# Cavia porcellus PYGM (Alpha-1,4 glucan phosphorylase) [A0A286Y5G1]

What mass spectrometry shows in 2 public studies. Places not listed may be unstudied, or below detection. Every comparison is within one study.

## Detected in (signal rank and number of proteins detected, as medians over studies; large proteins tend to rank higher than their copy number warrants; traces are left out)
* sclera; no. 450 of 6100 (1 study)
* choroid; no. 1500 of 6700 (1 study)
* cochlea; no. 700 of 1300 (1 study)